# Mus musculus Abcc3 (ATP-binding cassette sub-family C member 3)

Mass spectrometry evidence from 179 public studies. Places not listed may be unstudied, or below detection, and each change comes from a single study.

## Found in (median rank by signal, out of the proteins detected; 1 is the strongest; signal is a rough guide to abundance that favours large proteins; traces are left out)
- colon epithelium (Mus musculus with Citrobacter rodentium)	no. 310 of 6300 (1 study)
- Hepa 1-6 cells	no. 450 of 7800 (1 study)
- colon epithelial cells	no. 420 of 5800 (4 studies, 370 to 590)
- proximal colon	no. 710 of 5900 (1 study)
- gastric epithelial cells	no. 720 of 4400 (1 study)
- pancreatic cancer cells	no. 940 of 7100 (1 study)
- intestinal epithelial cells	no. 1000 of 7300 (1 study)
- distal colon	no. 1000 of 6000 (1 study)
- reprogrammed hepatocytes	no. 890 of 3800 (1 study)
- splenic red pulp macrophages	no. 1200 of 6400 (1 study)
- cecum	no. 970 of 4200 (1 study)
- hepatocytes	no. 1400 of 6600 (3 studies, 1200 to 1600)
- ileum	no. 1600 of 6100 (1 study)
- AML12 cells	no. 1500 of 5800 (2 studies, 1100 to 2000)
- alveolar type 2 cells	no. 1400 of 3700 (1 study)
- colon absorptive progenitor cells	no. 990 of 1600 (1 study)
- J774A.1 cells	no. 1900 of 5900 (1 study)
- liver	no. 1800 of 5200 (71 studies, middle half 1400 to 2400)
- colon enterocytes	no. 1000 of 1500 (1 study)
- large intestine	no. 2500 of 7300 (1 study)
- spleen	no. 2600 of 7500 (9 studies, middle half 2100 to 3400)
- colon	no. 1800 of 3700 (10 studies, middle half 1600 to 2100)
- microglia	no. 2400 of 6100 (8 studies, middle half 1900 to 2600)
- cultured microglia	no. 2700 of 7000 (1 study)
- intestinal organoids	no. 2400 of 5300 (2 studies, 1600 to 3100)
- hepatoma cells	no. 3000 of 8600 (1 study)
- liver sinusoidal endothelial cells	no. 2600 of 6500 (1 study)
- heart	no. 2700 of 6500 (3 studies, 2300 to 3000)
- small intestine epithelium	no. 2300 of 4900 (1 study)
- small intestine	no. 2800 of 6900 (1 study)
- intestine	no. 2700 of 6200 (2 studies, 2700 to 2800)
- Neuro-2a cells	no. 3000 of 7200 (2 studies, 2500 to 3400)
- primary hepatocytes	no. 2500 of 4900 (2 studies, 2200 to 2800)
- stomach	no. 3100 of 7700 (3 studies, 3100 to 4500)
- muscle	no. 2100 of 3500 (1 study)
- kidney	no. 2600 of 5200 (16 studies, middle half 1900 to 3200)
- sperm	no. 2400 of 4200 (1 study)
- iKras PDAC cells	no. 2700 of 5100 (1 study)
- skeletal muscle	no. 3300 of 7500 (2 studies, 2500 to 4100)
- lung	no. 3000 of 6000 (16 studies, middle half 2400 to 3300)
- liver-recruited macrophages	no. 2600 of 4600 (1 study)
- jejunum	no. 3400 of 7600 (2 studies, 2800 to 4100)
- bone marrow-derived macrophages	no. 3100 of 6300 (6 studies, 1600 to 4100)
- glomerulus	no. 2600 of 4200 (1 study)
- forearm bone	no. 3200 of 6400 (1 study)
- colon (Mus musculus with Citrobacter rodentium)	no. 2800 of 4700 (1 study)
- peritoneal macrophages	no. 3600 of 6800 (1 study)
- preosteoclasts	no. 3200 of 5600 (1 study)
- visceral adipose tissue	no. 4100 of 8700 (1 study)
- spinal cord macrophages	no. 4000 of 8400 (1 study)
- ovary	no. 4000 of 7900 (1 study)
- lung tumor	no. 3300 of 5500 (1 study)
- embryonic fibroblasts	no. 3800 of 6900 (3 studies, 1400 to 4800)
- cortex	no. 3800 of 6700 (1 study)
- calvaria	no. 3200 of 4600 (1 study)
- small cell lung cancer cells	no. 3600 of 5700 (1 study)
- N9 microglia	no. 3800 of 6300 (1 study)
- brain	no. 3900 of 6300 (4 studies, 1100 to 5500)
- pelvis	no. 3900 of 6100 (1 study)
- femur	no. 4000 of 6200 (1 study)
- subcutaneous adipose tissue	no. 4700 of 8700 (1 study)
- CD8+ T cells	no. 4900 of 7700 (1 study)
- pancreas	no. 5100 of 7900 (1 study)
- gonadal white adipocytes	no. 5100 of 7600 (1 study)
- forebrain	no. 5300 of 7600 (1 study)
- BV-2 cells	no. 5500 of 8100 (1 study)
- testis	no. 5700 of 8400 (1 study)
- kidney glomerulus	no. 5900 of 8800 (1 study)
- glomeruli	no. 6700 of 9700 (1 study)

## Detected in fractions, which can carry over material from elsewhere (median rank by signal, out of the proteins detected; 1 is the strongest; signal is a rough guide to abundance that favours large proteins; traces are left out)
- spleen, integral membranes	no. 73 of 2200 (1 study)
- intestine, integral membranes	no. 100 of 1900 (1 study)
- reprogrammed hepatocytes, culture medium	no. 120 of 1700 (1 study)
- primary hepatocytes, insoluble fraction	no. 360 of 2200 (1 study)
- MH-S cells, extracellular vesicles	no. 570 of 4300 (1 study)
- lung, integral membranes	no. 420 of 2200 (1 study)
- bone marrow-derived macrophages, phagosomes	no. 420 of 2100 (1 study)
- intestinal organoids, mitochondria	no. 640 of 2700 (1 study)
- liver, cytoplasm	no. 1300 of 6600 (1 study)

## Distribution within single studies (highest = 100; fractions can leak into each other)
- liver 100, kidney 22, brain 18
- kidney 100, lung 61
- cultured microglia 100, microglia 69, BV-2 cells 12
- liver 100, brain 22, kidney 22
- large intestine 100, spleen 87, stomach 69, liver 56, down to gonadal adipose tissue 16
- fractions of 4T1 cells: 2800 g pellet 100, large extracellular vesicles 89, small extracellular vesicles 52, blebbisomes 25, down to motile vesicles 21

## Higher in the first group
- Compound 27 Elovl1 inhibitor (7 days) vs vehicle [membrane fraction of bone marrow cells from INR leukemic mice co-cultured with bone marrow endothelial cells]: 2.2x (n=3)
- LPS plus dexamethasone vs LPS alone (24 h) [bone marrow-derived macrophages differentiated in vitro with M-CSF from C57BL/6J mice]: 1.5x (n=4)
- differentiated enterocyte-like state (Wnt inhibition with IWP-2) vs crypt-like state (Wnt stimulation with CHIR99021) [mini-gut organoids grown from mouse Lgr5+ intestinal stem cells in Matrigel]: 2.1x (n=3)
- differentiated (Wnt inhibition, IWP-2) vs crypt-like (Wnt stimulation, CHIR99021) [mini-gut organoids grown in Matrigel from mouse Lgr5+ intestinal stem cells]: 2.2x (n=3)
- 4 weeks vs 1 week of age [kidney of C57BL/6J mice]: 2.4x (n=10)
- high-fat diet alternating with ketogenic diet vs high-fat diet alone [liver of adult male C57BL/6J mice]: 1.8x (n=2)
- 4 weeks vs 1 week of age [liver of C57BL/6J mice]: 2.7x (n=10)
- polypharmacy vs untreated control [liver of aged male C57BL/6J mice]: 2.1x (n=8)
- hepatocyte-specific Atg7 knockout vs control [cytoplasmic fraction of livers from 3-month-old C57BL/6 mice]: 2.1x
- hepatocyte Atg7 knockout with p62 S351A vs control [cytoplasmic fraction of livers from 3-month-old C57BL/6 mice]: 1.9x
- partial hepatectomy vs control [liver of mice]: 4.1x (n=7)
- high-fat diet vs low-fat diet [liver of mice]: 1.9x (n=5)
- tirapazamine-resistant subline (kept in 5 µM tirapazamine) vs parental line [mouse MH22a hepatoma cells]: 2.4x (n=3)
- 24 h 2D culture of primary hepatocytes vs whole liver [primary hepatocytes isolated from liver of adult male C57BL/6NTac mice and 2D-cultured vs liver of adult male C57BL/6NTac mice]: 4.6x (n=8)
- 4 weeks vs 1 week of age [spleen of C57BL/6J mice]: 1.6x (n=10)

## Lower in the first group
- Nrf2 knockout vs wild type [mitochondria-enriched fractions from early-passage intestinal organoids of C57BL/6 mice]: 6.5x (n=3)
- liver-specific Uox knockout vs control [kidney of mice with hepatocyte-specific Uox deletion and control mice]: 1.8x (n=6)
- DEN-induced tumor vs saline-treated liver [mitochondria isolated from liver of adult C3H/HeJ mice]: 1.9x (n=8)
- DEN-induced tumor vs nontumor tissue of DEN-treated mice [mitochondria isolated from liver of adult C3H/HeJ mice]: 1.9x (n=9)
- high-fat diet vs normal chow diet [liver of adult male C57BL/6J mice]: 2.1x (n=2)
- p62 T352A knock-in vs p62 wild type, both with hepatocyte Atg7 knockout [cytoplasmic fraction of livers from 3-month-old C57BL/6 mice]: 2.2x
- C26 tumour-bearing cachexia vs PBS control, both vehicle-treated [liver of adult male CD2F1 mice]: 1.8x (n=4)
- bleomycin-induced fibrosis at day 28 vs healthy day 0 [lung tissue of mice]: 1.6x (n=4)
- treated vs untreated [proximal colon of mice]: 1.5x (n=8)

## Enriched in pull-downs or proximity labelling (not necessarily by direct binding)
- ZDHHC20 Y181G vs wild-type ZDHHC20, both with C18-Bz palmitate probe [probe-labelled protein pull-downs from mouse PDA530 Met pancreatic cancer cells overexpressing ZDHHC20]: quantified only in Y181G ZDHHC20 (n=4)

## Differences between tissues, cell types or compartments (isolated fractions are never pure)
- MoVes vs small EVs [extracellular vesicles from mouse 4T1 breast cancer cells]: 2.2x lower (n=3)
- MoVes vs large EVs [extracellular vesicles from mouse 4T1 breast cancer cells]: 4.5x lower (n=3)
- distal vs proximal colon epithelium [Mus musculus]: 8.1x lower (n=4)
- kidney vs liver, ZT4 [Mus musculus nuclear extract]: 5x lower (n=3)
- lobule layer 8 vs lobule layer 1 [hepatocytes sorted by CD73 and E-cadherin from mouse liver]: 2.3x lower (n=5)
- liver vs brain [Mus musculus]: 5.6x higher (n=2)
- liver vs brain [Mus musculus]: 4.4x higher (n=2)

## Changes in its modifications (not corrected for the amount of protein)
- K934 ubiquitination (K-ε-GG remnant) (B2RX12): high-fat diet vs low-fat diet [liver of mice]: 3.7x higher (n=5)
- S923 phosphorylation (B2RX12): long-acting glucagon analogue vs vehicle, chow diet [liver of mice]: 2.5x higher (n=4)